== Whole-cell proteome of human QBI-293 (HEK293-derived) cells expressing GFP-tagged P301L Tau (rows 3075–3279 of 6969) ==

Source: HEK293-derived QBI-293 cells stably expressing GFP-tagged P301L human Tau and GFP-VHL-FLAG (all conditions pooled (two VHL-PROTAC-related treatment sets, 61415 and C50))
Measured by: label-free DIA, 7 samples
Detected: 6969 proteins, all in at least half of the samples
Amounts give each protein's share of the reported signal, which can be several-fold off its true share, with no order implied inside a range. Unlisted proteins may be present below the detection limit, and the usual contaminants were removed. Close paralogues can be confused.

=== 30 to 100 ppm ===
AP2-associated protein kinase 1 (AAK1); Long-chain-fatty-acid--CoA ligase 4 (ACSL4); Adenosine deaminase (ADA); Adhesion G protein-coupled receptor L2 (ADGRL2); 1-acyl-sn-glycerol-3-phosphate acyltransferase beta (AGPAT2); Anillin (ANLN); AP-1 complex subunit sigma-2 (AP1S2); Serine/threonine-protein kinase A-Raf (ARAF); ADP-ribosylation factor-like protein 6-interacting protein 4 (ARL6IP4); Ubiquitin-like modifier-activating enzyme ATG7 (ATG7); Autophagy-related protein 9A (ATG9A); Atlastin-2 (ATL2); Plasma membrane calcium-transporting ATPase 4 (ATP2B4); 2-oxoisovalerate dehydrogenase subunit beta, mitochondrial (BCKDHB); Golgi-resident adenosine 3',5'-bisphosphate 3'-phosphatase (BPNT2); Protein C10 (C12orf57); UPF0449 protein C19orf25 (C19orf25); C2 domain-containing protein 5 (C2CD5); UPF0488 protein C8orf33 (C8orf33); Carbonic anhydrase-related protein (CA8); Calpain-7 (CAPN7).
Coiled-coil domain-containing protein 137 (CCDC137); Coiled-coil domain-containing protein 50 (CCDC50); Cell division cycle protein 23 homolog (CDC23); Cdc42 effector protein 4 (CDC42EP4); Cyclin-dependent kinase 2-associated protein 1 (CDK2AP1); Centrosomal protein of 131 kDa (CEP131); Craniofacial development protein 1 (CFDP1); Serine/threonine-protein kinase Chk1 (CHEK1); Charged multivesicular body protein 5 (CHMP5); Chloride channel CLIC-like protein 1 (CLCC1); COX assembly mitochondrial protein 2 homolog (CMC2); Cytochrome c oxidase assembly factor 7 (COA7); COP9 signalosome complex subunit 7a (COPS7A); Carnitine O-palmitoyltransferase 1, liver isoform (CPT1A); Adapter molecule crk (CRK); Cytoplasmic tRNA 2-thiolation protein 1 (CTU1); Pre-mRNA-splicing factor CWC22 homolog (CWC22); DDB1- and CUL4-associated factor 1 (DCAF1); mRNA-decapping enzyme 1A (DCP1A); DCN1-like protein 5 (DCUN1D5); ATP-dependent DNA helicase DDX31 (DDX31).
Sphingolipid delta(4)-desaturase DES1 (DEGS1); Probable ATP-dependent RNA helicase DHX37 (DHX37); ATP-dependent RNA helicase DHX8 (DHX8); Death-inducer obliterator 1 (DIDO1); Disks large homolog 3 (DLG3); DNA replication ATP-dependent helicase/nuclease DNA2 (DNA2); DnaJ homolog subfamily C member 13 (DNAJC13); DnaJ homolog subfamily C member 21 (DNAJC21); ELMO domain-containing protein 2 (ELMOD2); Ephrin type-A receptor 2 (EPHA2); General transcription and DNA repair factor IIH helicase/translocase subunit XPB (ERCC3); Exocyst complex component 5 (EXOC5); FH1/FH2 domain-containing protein 1 (FHOD1); Acidic fibroblast growth factor intracellular-binding protein (FIBP); Fructosamine-3-kinase (FN3K); Forkhead box protein K2 (FOXK2); tRNA (cytidine(32)/guanosine(34)-2'-O)-methyltransferase (FTSJ1); Transcriptional repressor p66-beta (GATAD2B); Golgi to ER traffic protein 4 homolog (GET4); Guanine nucleotide-binding protein G(q) subunit alpha (GNAQ); Bifunctional UDP-N-acetylglucosamine 2-epimerase/N-acetylmannosamine kinase (GNE).
Vesicle transport protein GOT1B (GOLT1B); Golgi-associated PDZ and coiled-coil motif-containing protein (GOPC); Eukaryotic peptide chain release factor GTP-binding subunit ERF3B (GSPT2); Histone H1t (H1-6); HIRA-interacting protein 3 (HIRIP3); Interferon regulatory factor 2-binding protein 2 (IRF2BP2); Influenza virus NS1A-binding protein (IVNS1ABP); Lysine-specific demethylase 5C (KDM5C); Kelch-like ECH-associated protein 1 (KEAP1); Kinesin-like protein KIF2C (KIF2C); Kinesin light chain 4 (KLC4); Protein KTI12 homolog (KTI12); Laminin subunit gamma-1 (LAMC1); LanC-like protein 2 (LANCL2); Leucine--tRNA ligase, mitochondrial (LARS2); Large subunit GTPase 1 homolog (LSG1); Mucosa-associated lymphoid tissue lymphoma translocation protein 1 (MALT1); Microtubule-associated protein 2 (MAP2); Mitogen-activated protein kinase kinase kinase 20 (MAP3K20); Calcium uniporter protein, mitochondrial (MCU); Mediator of RNA polymerase II transcription subunit 19 (MED19).
Mediator of RNA polymerase II transcription subunit 20 (MED20); Mediator of RNA polymerase II transcription subunit 25 (MED25); [F-actin]-monooxygenase MICAL3 (MICAL3); E3 ubiquitin-protein ligase makorin-2 (MKRN2); Target of rapamycin complex subunit LST8 (MLST8); rRNA methyltransferase 3, mitochondrial (MRM3); Small ribosomal subunit protein uS10m (MRPS10); Small ribosomal subunit protein bS18m (MRPS18C); Protein misato homolog 1 (MSTO1); N-alpha-acetyltransferase 40 (NAA40); Gamma-soluble NSF attachment protein (NAPG); Condensin-2 complex subunit G2 (NCAPG2); Nuclear distribution protein nudE homolog 1 (NDE1); Protein NDRG2 (NDRG2); NADH dehydrogenase [ubiquinone] iron-sulfur protein 5 (NDUFS5); NF-kappa-B inhibitor-interacting Ras-like protein 2 (NKIRAS2); Nucleolar complex protein 3 homolog (NOC3L); U3 small nucleolar RNA-associated protein NOL7 (NOL7); Nucleolar protein 9 (NOP9); Nuclear respiratory factor 1 (NRF1); 28S rRNA (cytosine-C(5))-methyltransferase (NSUN5).
7-methylguanosine phosphate-specific 5'-nucleotidase (NT5C3B); Nucleoporin NUP188 (NUP188); Deubiquitinase OTUD6B (OTUD6B); [Pyruvate dehydrogenase (acetyl-transferring)] kinase isozyme 1, mitochondrial (PDK1); [Pyruvate dehydrogenase [acetyl-transferring]]-phosphatase 1, mitochondrial (PDP1); Phosphatidylinositol 4-kinase type 2-alpha (PI4K2A); Phosphatidylinositol 3-kinase catalytic subunit type 3 (PIK3C3); Phosphoinositide 3-kinase regulatory subunit 4 (PIK3R4); DNA polymerase delta subunit 3 (POLD3); DNA polymerase epsilon catalytic subunit A (POLE); DNA-directed RNA polymerase I subunit RPA1 (POLR1A); DNA-directed RNA polymerases I, II, and III subunit RPABC2 (POLR2F); DNA-directed RNA polymerase, mitochondrial (POLRMT); Ribonuclease P protein subunit p29 (POP4); Periphilin-1 (PPHLN1); Serine/threonine-protein phosphatase 1 regulatory subunit 10 (PPP1R10); Serine/threonine-protein kinase D2 (PRKD2); Endothelial protein C receptor (PROCR); Proteasome assembly chaperone 4 (PSMG4); Glutaminyl-peptide cyclotransferase-like protein (QPCTL); Rab11 family-interacting protein 1 (RAB11FIP1).
Ras-related protein Rab-23 (RAB23); Ras-related protein Rab-33B (RAB33B); Ras-related protein Rab-38 (RAB38/RAB32); RPA-related protein RADX (RADX); RalA-binding protein 1 (RALBP1); RNA guanine-N7 methyltransferase activating subunit (RAMAC); RNA 3'-terminal phosphate cyclase-like protein (RCL1); 2-iminobutanoate/2-iminopropanoate deaminase (RIDA); E3 ubiquitin-protein ligase RING1 (RING1); Regulator of microtubule dynamics protein 3 (RMDN3); mRNA cap guanine-N(7) methyltransferase (RNMT); Ribosome production factor 1 (RPF1); Ribosomal protein S6 kinase alpha-5 (RPS6KA5); Ras-related protein R-Ras2 (RRAS2); SAC3 domain-containing protein 1 (SAC3D1); Serine--tRNA ligase, mitochondrial (SARS2); Scavenger receptor class B member 1 (SCARB1); Selenocysteine lyase (SCLY); Stromal cell-derived factor 2-like protein 1 (SDF2L1); Actin-histidine N-methyltransferase (SETD3); Small glutamine-rich tetratricopeptide repeat-containing protein beta (SGTB).
SHC-transforming protein 1 (SHC1); Shootin-1 (SHTN1); Proton-coupled zinc antiporter SLC30A1 (SLC30A1); Slit homolog 2 protein (SLIT2); Stromal membrane-associated protein 1 (SMAP1); Serine/threonine-protein kinase SMG1 (SMG1); Cytospin-B (SPECC1); Msx2-interacting protein (SPEN); Serine/arginine-rich splicing factor 8 (SRSF8); Translocon-associated protein subunit alpha (SSR1); Signal transducing adapter molecule 1 (STAM); Stromal interaction molecule 1 (STIM1); Syntaxin-7 (STX7); Syntaxin-binding protein 1 (STXBP1); Suppressor of fused homolog (SUFU); Nesprin-2 (SYNE2); Transcription initiation factor TFIID subunit 10 (TAF10); Transcription initiation factor TFIID subunit 9 (TAF9/TAF9B); Phosphatidate cytidylyltransferase, mitochondrial (TAMM41); TBC1 domain family member 2B (TBC1D2B); F-box-like/WD repeat-containing protein TBL1XR1 (TBL1XR1).
Testis-expressed protein 10 (TEX10); Dimethyladenosine transferase 1, mitochondrial (TFB1M); Probable tRNA(His) guanylyltransferase (THG1L); THO complex subunit 6 (THOC6); THUMP domain-containing protein 1 (THUMPD1); TOX high mobility group box family member 4 (TOX4); Apoptosis-stimulating of p53 protein 2 (TP53BP2); tRNA (guanine(27)-N(2))-dimethyltransferase (TRMT1L); 18S rRNA aminocarboxypropyltransferase (TSR3); Tetratricopeptide repeat protein 9C (TTC9C); Titin (TTN); Protein tweety homolog 3 (TTYH3); Thioredoxin domain-containing protein 15 (TXNDC15); Ubiquitin-associated protein 2 (UBAP2); Uridine-cytidine kinase 1 (UCK1); Ubiquinol-cytochrome c reductase complex assembly factor 2 (UQCC2); Ubiquitin carboxyl-terminal hydrolase 22 (USP22); Ubiquitin carboxyl-terminal hydrolase 47 (USP47); rRNA-processing protein UTP23 homolog (UTP23); Valine--tRNA ligase, mitochondrial (VARS2); Vacuolar protein-sorting-associated protein 25 (VPS25).
Vacuolar protein sorting-associated protein 33A (VPS33A); Vacuolar protein sorting-associated protein 37C (VPS37C); Vacuolar protein sorting-associated protein 51 homolog (VPS51); WASH complex subunit 3 (WASHC3); pre-mRNA 3' end processing protein WDR33 (WDR33); Integrator complex assembly factor WDR73 (WDR73); WD repeat domain phosphoinositide-interacting protein 2 (WIPI2); 5'-3' exoribonuclease 1 (XRN1); YEATS domain-containing protein 4 (YEATS4); Tyrosine-protein kinase Yes (YES1); Zinc finger CCCH domain-containing protein 18 (ZC3H18); Zinc finger CCCH domain-containing protein 7A (ZC3H7A); Zinc finger FYVE domain-containing protein 16 (ZFYVE16); Zinc finger protein with KRAB and SCAN domains 8 (ZKSCAN8); Zinc finger MYM-type protein 2 (ZMYM2); Zinc finger protein 593 (ZNF593).